**Mus musculus Gdpd1 Lysophospholipase D GDPD1 [Q9CRY7]**

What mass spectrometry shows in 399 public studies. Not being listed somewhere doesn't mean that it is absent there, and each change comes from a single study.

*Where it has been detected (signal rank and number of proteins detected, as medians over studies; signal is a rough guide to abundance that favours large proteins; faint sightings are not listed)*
* late 2-cell embryo; rank 48 of 5200 (2 studies, 44 to 52)
* late 1-cell embryo; rank 50 of 5200 (2 studies)
* MII oocytes; rank 49 of 3800 (4 studies, 42 to 85)
* germinal vesicle oocytes; rank 54 of 3800 (2 studies, 51 to 57)
* 1-cell embryo; rank 49 of 2000 (2 studies, 45 to 53)
* mini-oocytes; rank 86 of 6000 (1 study)
* 4-cell embryo; rank 47 of 1700 (4 studies, 42 to 96)
* 2-cell embryo; rank 49 of 1800 (2 studies, 44 to 54)
* full-grown oocytes; rank 74 of 3200 (2 studies, 64 to 83)
* metaphase II oocytes; rank 54 of 1600 (1 study)
* oocytes; rank 70 of 2000 (7 studies, 26 to 220)
* 8-cell embryo; rank 68 of 1900 (4 studies, 51 to 90)
* morula; rank 110 of 2400 (4 studies, 79 to 290)
* blastocyst; rank 150 of 4200 (5 studies, 130 to 1900)
* intestinal villus; rank 98 of 1000 (1 study)
* small intestine epithelium; rank 210 of 4200 (2 studies, 120 to 290)
* oocytes and preimplantation embryos; rank 180 of 2600 (1 study)
* intestinal crypt (Paneth cell-enriched); rank 180 of 1000 (1 study)
* inhibitory forebrain neurons; rank 400 of 3800 (1 study)
* cortical cultures (Mus musculus with Human alphaherpesvirus 1); rank 420 of 4100 (1 study)
* Paneth cells (Mus musculus with Salmonella enterica); rank 490 of 4600 (1 study)
* intestinal crypts; rank 500 of 3800 (2 studies, 160 to 830)
* intestinal epithelial cells; rank 690 of 7300 (1 study)
* Paneth cells; rank 550 of 4600 (1 study)
* primary neurons; rank 800 of 9200 (1 study)
* colon epithelium (Mus musculus with Citrobacter rodentium); rank 720 of 6300 (1 study)
* jejunum; rank 610 of 4500 (4 studies, 350 to 1700)
* cortical cultures; rank 640 of 4200 (1 study)
* embryonic cerebral cortex; rank 870 of 6200 (2 studies, 450 to 1300)
* forebrain excitatory neurons; rank 790 of 4700 (1 study)
* splenic red pulp macrophages; rank 940 of 6400 (1 study)
* ileum; rank 750 of 3800 (2 studies, 710 to 800)
* colon epithelial cells; rank 950 of 5800 (4 studies, 520 to 1300)
* cortical neurons; rank 910 of 4900 (9 studies, middle half 640 to 980)
* small intestine; rank 1000 of 6000 (2 studies, 480 to 1600)
* nucleus accumbens; rank 1100 of 5400 (1 study)
* distal colon; rank 1200 of 6000 (1 study)
* proximal colon; rank 1200 of 5900 (1 study)
* neural retina; rank 1200 of 6200 (2 studies, 1200 to 1300)
* cortical neurons (Mus musculus with West Nile virus); rank 1100 of 4800 (1 study)
* intestinal organoids; rank 1100 of 4600 (3 studies, 1100 to 1600)
* Purkinje cells; rank 880 of 2600 (1 study)
* mixed forebrain culture; rank 1000 of 3300 (1 study)
* feces (microbial community with Mus musculus); rank 480 of 750 (1 study)
* hippocampal neurons; rank 1500 of 7300 (2 studies, 1500 to 1600)
* cerebellum; rank 1100 of 3600 (11 studies, middle half 890 to 1300)
* Neuro-2a cells; rank 1300 of 5200 (4 studies, 870 to 1300)
* intestine; rank 1200 of 4500 (3 studies, 460 to 1400)
* cardiomyocytes; rank 1400 of 5800 (2 studies, 1300 to 1600)
* retina; rank 1300 of 4500 (10 studies, middle half 1100 to 1700)
* cortex; rank 1400 of 5400 (2 studies, 690 to 2200)
* hypothalamus; rank 1500 of 6000 (7 studies, 880 to 2400)
* cortico-hippocampal neurons; rank 1200 of 3800 (1 study)
* EpH4 cells; rank 850 of 1800 (1 study)
* cultured hippocampal neurons; rank 1400 of 4400 (1 study)
* forebrain; rank 1800 of 7600 (1 study)
* spinal cord stem cell cultures; rank 1500 of 4900 (1 study)
* alveolar type 2 cells; rank 1300 of 3700 (1 study)
* brain; rank 1600 of 5500 (38 studies, middle half 1300 to 1900)
* sperm; rank 1400 of 4200 (3 studies, 1100 to 1500)
* spermatocytes; rank 1800 of 7000 (1 study)
* dentate gyrus; rank 1500 of 4700 (1 study)
* testis; rank 1700 of 5500 (8 studies, middle half 1600 to 1800)
* brainstem; rank 1600 of 5000 (2 studies, 1300 to 1900)
* LM3 cells; rank 1800 of 5800 (1 study)
* neural stem cells; rank 1900 of 6500 (2 studies, 1500 to 2200)
* neocortex; rank 1700 of 5100 (1 study)
* NSC-34 cells; rank 1900 of 6300 (1 study)
* bone marrow-derived macrophages; rank 1800 of 6100 (9 studies, middle half 1800 to 2800)
* colon; rank 1500 of 3900 (9 studies, middle half 1400 to 1700)
* immortalized bone marrow-derived macrophages; rank 1900 of 6300 (1 study)
* dorsal root ganglion; rank 2100 of 7900 (3 studies, 1600 to 2100)
* ventral tegmental area; rank 1400 of 3200 (1 study)
* hippocampal CA pyramidal cell layer; rank 1500 of 3800 (1 study)
* saliva; rank 1300 of 2700 (1 study)
* prefrontal cortex; rank 1900 of 5600 (4 studies, 1200 to 2300)
* embryo head; rank 2200 of 7400 (1 study)
* corpus callosum; rank 1800 of 5100 (2 studies)
* hippocampus; rank 1700 of 4400 (38 studies, middle half 1400 to 2000)
* round spermatids; rank 2000 of 6100 (2 studies, 1600 to 2500)
* ovary; rank 2100 of 6900 (2 studies, 1500 to 2800)
* immortalized macrophages; rank 1800 of 4900 (1 study)
* cerebral cortex; rank 1800 of 4800 (14 studies, middle half 1400 to 2000)
* granulosa cells; rank 1500 of 3200 (1 study)
* gastric epithelial cells; rank 1700 of 4400 (1 study)
* brain endothelial cells; rank 1700 of 4300 (5 studies, 1500 to 1900)
* preosteoclasts; rank 2000 of 5600 (1 study)
* pancreatic cancer organoids; rank 1900 of 5100 (1 study)
* cecum; rank 1800 of 4200 (1 study)
* thalamus; rank 2600 of 8800 (1 study)
* C2C12 cells; rank 2200 of 6100 (2 studies, 1400 to 2900)
* IMG microglial cells; rank 2500 of 7700 (2 studies, 2000 to 3000)
* lung; rank 2300 of 6300 (15 studies, middle half 2000 to 2600)
* cultured microglia; rank 2400 of 7000 (1 study)
* gonadal white adipocytes; rank 2600 of 7600 (1 study)
* striatum; rank 2200 of 5700 (7 studies, 1400 to 3800)
* MEF cells; rank 2100 of 5100 (1 study)
* pancreatic cancer cells; rank 2500 of 7100 (1 study)
* neuroblastoma tumor; rank 2700 of 8200 (2 studies, 1600 to 3800)
* AML12 cells; rank 2300 of 5800 (2 studies, 2000 to 2500)
* midbrain; rank 2200 of 5100 (1 study)
* dentate gyrus granule cell layer; rank 1900 of 3700 (1 study)
* sublingual gland; rank 1900 of 3900 (1 study)
* submandibular gland; rank 1900 of 3900 (1 study)
* astrocytes; rank 2600 of 6800 (2 studies, 1400 to 3700)
* macrophages; rank 2300 of 5500 (2 studies, 2000 to 2700)
* pancreas; rank 2700 of 7400 (2 studies, 2600 to 2800)
* spinal cord neural stem cells; rank 2300 of 5400 (1 study)
* B16-F10 cells; rank 2800 of 7400 (1 study)
* large intestine; rank 2800 of 7300 (1 study)
* quadriceps muscle; rank 2300 of 4700 (2 studies, 1600 to 2900)
* olfactory bulb; rank 1800 of 2800 (1 study)
* heart left ventricle; rank 2400 of 5000 (3 studies, 2400 to 2900)
* stomach; rank 3000 of 7700 (3 studies, 2700 to 3700)
* left atrium; rank 2500 of 5300 (2 studies, 2200 to 2800)
* lung fibroblasts; rank 2900 of 7100 (1 study)
* bone marrow-derived dendritic cells; rank 1800 of 2600 (1 study)
* spinal cord; rank 2000 of 3400 (4 studies, 1400 to 2700)
* sciatic nerve; rank 3000 of 7000 (3 studies, 2800 to 3000)
* lung tumor; rank 2400 of 4400 (1 study)
* right atrium; rank 2700 of 5500 (2 studies, 2400 to 2900)
* Y1 cells; rank 2100 of 3400 (1 study)
* thoracic aorta; rank 3200 of 7900 (1 study)
* heart; rank 2400 of 4300 (14 studies, middle half 2100 to 2700)
* prostate; rank 2000 of 3100 (2 studies, 2000 to 2100)
* pancreatic islets; rank 3100 of 7200 (4 studies, 2200 to 3300)
* GT1-7 cells; rank 2400 of 4200 (1 study)
* lens; rank 2100 of 3100 (2 studies)
* liver sinusoidal endothelial cells; rank 3000 of 6500 (1 study)
* cortical GFP-negative cells; rank 2400 of 3900 (2 studies, 1900 to 2800)
* B16 cells; rank 2800 of 5600 (1 study)
* cardiac outflow tract; rank 3000 of 6200 (1 study)
* hepatoma cells; rank 3500 of 8600 (1 study)
* muscle; rank 2300 of 3500 (1 study)
* spermatogonia; rank 3000 of 5900 (2 studies, 2900 to 3000)
* left ventricle; rank 2800 of 4900 (4 studies, 2400 to 3200)
* gastrocnemius muscle; rank 2700 of 4700 (2 studies)
* RAW264.7 cells; rank 3200 of 6200 (1 study)
* reprogrammed hepatocytes; rank 2500 of 3800 (1 study)
* KP-1 cells; rank 2500 of 3600 (1 study)
* NIH-3T3 cells; rank 2700 of 4300 (1 study)
* pancreatic epithelial cells; rank 3000 of 5400 (1 study)
* bEnd.3 cells; rank 3100 of 5300 (2 studies, 2900 to 3200)
* soleus muscle; rank 3000 of 5000 (3 studies, 2900 to 3000)
* KPK cells; rank 2600 of 3700 (1 study)
* primary myoblasts; rank 3300 of 6000 (1 study)
* mIMCD-3 cells; rank 2900 of 4700 (1 study)
* N9 microglia; rank 3400 of 6300 (1 study)
* microglia; rank 3500 of 6300 (5 studies, 1300 to 4400)
* right ventricle; rank 3100 of 4900 (3 studies, 2400 to 3100)
* CD8+ T cells; rank 3800 of 7700 (2 studies, 2800 to 4800)
* Hepa 1-6 cells; rank 3900 of 7800 (1 study)
* tenocytes; rank 3500 of 6200 (1 study)
* frontal cortex; rank 3400 of 5400 (2 studies, 2700 to 4000)
* cortical astrocytes; rank 3700 of 6500 (1 study)
* lung adenocarcinoma cells; rank 3500 of 5500 (1 study)
* embryonic fibroblasts; rank 3800 of 6600 (10 studies, middle half 2500 to 4800)
* skeletal muscle; rank 3600 of 5600 (4 studies, 2600 to 4500)
* spinal cord macrophages; rank 4400 of 8400 (1 study)
* BV-2 cells; rank 4000 of 6200 (3 studies, 1600 to 4100)
* diaphragm; rank 4000 of 6100 (1 study)
* MIN6 cells; rank 4800 of 8300 (1 study)
* spleen; rank 4700 of 8100 (5 studies, 2300 to 5700)
* podocytes; rank 4600 of 7400 (1 study)
* thymus; rank 4800 of 7900 (2 studies, 4700 to 4800)
* ML-1 cells; rank 4600 of 7000 (1 study)
* kidney; rank 5000 of 8200 (3 studies, 3900 to 5200)
* visceral adipose tissue; rank 5300 of 8700 (1 study)
* kidney glomerulus; rank 5600 of 8800 (1 study)
* glomeruli; rank 6200 of 9700 (1 study)
* subcutaneous adipose tissue; rank 6100 of 8700 (1 study)

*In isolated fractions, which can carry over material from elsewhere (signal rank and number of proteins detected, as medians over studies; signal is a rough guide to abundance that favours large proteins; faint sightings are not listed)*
* testis, extracellular vesicles; rank 100 of 500 (1 study)
* brain, extracellular vesicles; rank 440 of 3700 (1 study)
* lung, extracellular vesicles; rank 390 of 2600 (1 study)
* brain and spinal cord, myelin; rank 540 of 4400 (1 study)
* skeletal muscle, soluble fraction; rank 490 of 3100 (1 study)
* intestine, integral membranes; rank 400 of 1900 (1 study)
* cortical neuron soma, soma; rank 720 of 5800 (1 study)
* bone marrow, membranes; rank 940 of 8900 (1 study)
* brain, mitochondria; rank 450 of 1900 (1 study)
* hippocampus, autophagic vesicles; rank 450 of 1800 (1 study)
* frontal cortex, synaptosomes; rank 600 of 3000 (1 study)
* small intestinal epithelial cells, membranes; rank 920 of 6400 (1 study)
* cortical neuron neurites, neurites; rank 840 of 4500 (1 study)
* retina, membranes; rank 820 of 4200 (1 study)
* brain, synaptic vesicles; rank 820 of 3100 (1 study)
* brain microvessels, microvascular fragments; rank 1600 of 9100 (1 study)
* striatum, synaptosomes; rank 1500 of 7800 (1 study)
* brain, membranes; rank 1100 of 4000 (2 studies, 1000 to 1200)
* hippocampus, synaptosomes; rank 1400 of 6600 (2 studies, 900 to 1900)
* cerebral cortex, synaptoneurosomes; rank 2200 of 8600 (1 study)
* cerebral cortex, synaptosomes; rank 2200 of 8100 (1 study)
* C2C12 cells, cytoplasm; rank 2100 of 6900 (1 study)

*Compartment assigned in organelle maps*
* endoplasmic reticulum; cortical neurons, primary neurons

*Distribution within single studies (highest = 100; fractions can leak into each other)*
* metaphase II oocytes 100, 4-cell embryo 100, 1-cell embryo 98, 2-cell embryo 95, down to blastocyst 36
* brain 100, liver 26, kidney 15
* intestinal villus 100, intestinal crypt (Paneth cell-enriched) 65, intestinal smooth muscle 8
* 4-cell embryo 100, late 2-cell embryo 85, MII oocytes 85, late 1-cell embryo 75, down to blastocyst 25
* BV-2 cells 100, cultured microglia 50, microglia 18
* brain 100, liver 36, kidney 25
* small intestine 100, brain 65, large intestine 57, lung 48, down to spleen 18
* dorsal spinal cord 100, dorsal root ganglion 73, sciatic nerve 29, paw skin 10
* fractions of neural stem cells: whole 100, nucleus 91, cytosol 28
* fractions of 4T1 cells: motile vesicles 100, 2800 g pellet 70, blebbisomes 39, large extracellular vesicles 22, down to small extracellular vesicles 4

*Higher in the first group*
* splenic CD23+ B cells from mice, purified and stimulated in vitro; TLR9 ligand added vs none, in wild-type B cells stimulated with anti-IgM and anti-CD40: 4.6× (n=4)
* splenic CD23+ B cells from mice, purified and stimulated in vitro; TLR9 ligand added vs none, in Rock1 knockout B cells stimulated with anti-IgM and anti-CD40: 4.4× (n=4)
* cytoplasmic fraction of bone marrow cells from INR leukemic mice co-cultured with bone marrow endothelial cells; Compound 27 Elovl1 inhibitor (5 days) vs vehicle: 1.9× (n=3)
* membrane fraction of bone marrow cells from INR leukemic mice co-cultured with bone marrow endothelial cells; Compound 27 Elovl1 inhibitor (7 days) vs vehicle: 2.6× (n=3)
* bone marrow-derived macrophages from mice; LPS (48 h) vs untreated, wild type: 4.3× (n=3)
* C2C12 mouse myotubes; sorafenib vs DMSO: 2.1× (n=3)
* primary CD4+ T cells from mice transduced with an empty vector; CD3/CD28 activation for 48 h vs non-stimulated, empty vector: quantified only in Control 48 h (n=4)
* mouse embryonic fibroblasts and early iPSC colonies during reprogramming with Yamanaka factors; CYLD-deficient vs wild-type, day 4 of reprogramming: 1.7× (n=3)
* mouse embryonic stem cell-derived gastruloids; 72 h vs 0 h: 1.7× (n=3)
* mouse embryonic stem cell-derived gastruloids; 96 h vs 0 h: 2.5× (n=3)
* mouse embryonic stem cell-derived gastruloids; 120 h vs 0 h: 3.6× (n=3)
* hearts of mice; Rbm20-R636Q homozygous (DCM) vs wild type, both given PBS: 1.3× (n=4)
* mouse Hepa1-6 hepatoma cells; 6-AN/Cys@ZIF-8 (24 h) vs untreated: 1.5× (n=4)
* immortalized adult-derived mouse microglial (IMG) cells; LPS (24 h) vs untreated, in Kdm5b knockout cells: 1.6× (n=3)
* cultured mouse keratinocytes co-cultured with dermal fibroblasts; Foxn1 overexpression vs GFP control, both in normoxia: 2.1×
* cultured mouse keratinocytes co-cultured with dermal fibroblasts; Foxn1 overexpression vs GFP control, both in hypoxia: 2.3×
* kidney of male mice; ischemia-reperfusion injury vs sham, both on methionine-deprived diet: 1.6× (n=3)
* cytoplasmic fraction of livers from 3-month-old C57BL/6 mice; hepatocyte-specific Atg7 knockout vs control: 10×
* liver of adult male CD2F1 mice; C26 tumour-bearing cachexia vs PBS control, both vehicle-treated: quantified only in cachexia vehicle (n=4)
* quiescent primary lung fibroblasts from mice, grown to confluence in culture; 450 mOsm/l medium vs 350 mOsm/l control, both at 37 °C: 1.3× (n=2)
* neocortex lysate of CD-1 mice; E15.5 vs E14: 2.3× (n=3)
* oocytes isolated from mouse ovaries; postnatal day 5 vs day 2: 2× (n=6)
* pancreatic islets of female mice; beta-cell Vps41 knockout vs floxed control: 2× (n=3)
* back skin of adult mice; imiquimod with vehicle gel vs vehicle gel only: 1.8× (n=6)

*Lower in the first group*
* blastocysts from C57BL/6J female x PWK/PhJ male mice, cultured in vitro from 8-cell embryos vs full-grown oocytes of C57BL/6J female mice; blastocyst vs full-grown oocyte: 7.9× (n=2)
* single pre-implantation mouse embryos; mTOR inhibitor (5 days) vs normal E4.5: 2.4× (n=4)
* C2C12 mouse myoblast cell lysates; Igf2 GGCT motif deletion vs wild type: 1.8×
* EpCAM+ colonic epithelial cells sorted from distal colon of C57BL/6 mice; wild-type C. rodentium-attached cells (6 dpi) vs uninfected: 1.4× (n=3)
* immortalized mouse embryonic fibroblasts; Clpp knockout vs control, both with non-targeting siRNA: quantified only in control (n=3)
* immortalized mouse embryonic fibroblasts; Clpp knockout plus Lonp1 knockdown vs control: quantified only in control (n=3)
* Hoxb8-immortalized myeloid progenitors from C57BL/6 mice differentiated into macrophages in culture; CCDC134 knockout vs control sgRen: 1.6× (n=4)
* kidney of C57BL/6J mice; 4 weeks vs 1 week of age: 1.9× (n=10)
* lung tissue of mice; bleomycin vs saline, in Vcan heterozygous mice: 1.8× (n=3)
* mouse embryonic fibroblast (MEF) cells; osmotic stress (sucrose 450 mosm/L, 24 h) vs control medium, both mock transfected: 1.7× (n=5)
* SILAC heavy-labelled mouse MIN6 insulinoma cells; lean-mouse adipocyte EVs (ultracentrifugation) vs vehicle: 1.9× (n=4)
* SILAC heavy-labelled mouse MIN6 insulinoma cells; obese-mouse adipocyte EVs (ultracentrifugation) vs vehicle: 1.9× (n=4)
* testis of 11-month-old male mice; human aromatase overexpression (AROM+) vs wild type: 2× (n=3)
* testes of adult mice; Mov10l1 conditional knockout vs littermate control: 2.7× (n=5)

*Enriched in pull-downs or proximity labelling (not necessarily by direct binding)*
* streptavidin pull-downs of biotinylated proteins from isolated cortical blood vessels of adult mice with astrocyte-specific AAV expression; astrocyte TurboID endfoot pull-down vs tdTomato control pull-down, both PBS-injected: quantified only in TurboID PBS (n=3)

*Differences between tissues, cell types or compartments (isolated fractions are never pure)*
* extracellular vesicles from mouse 4T1 breast cancer cells; MoVes vs small EVs: 25× higher (n=3)
* extracellular vesicles from mouse 4T1 breast cancer cells; MoVes vs large EVs: 3.8× higher (n=3)
* Mus musculus; GFP-positive interneurons vs GFP-negative cells, both from sham mice: 2.2× higher (n=6)
* Mus musculus; GFP-positive interneurons vs GFP-negative cells, both sham: 1.8× higher (n=6)
* Mus musculus; cTECs vs mTECs: 2.1× lower (n=3)
* laser-capture microdissected regions of mouse small intestine; crypt region (Paneth cell-enriched) vs smooth muscle: 6.2× higher (n=3)
* Mus musculus; kidney vs brain: 6.8× lower (n=2)
* Mus musculus; kidney vs brain: 4× lower (n=2)
* heart tissue of mice; left atrium vs left ventricle: 1.7× higher (n=3)
* Mus musculus; liver vs brain: 3.9× lower (n=2)
* Mus musculus; liver vs brain: 2.8× lower (n=2)
* mouse neural stem cells; nucleus vs cytosol: 2.9× higher (n=4)
* Mus musculus; epithelial cell-enriched fraction vs whole jejunum tissue: 1.7× higher (n=9)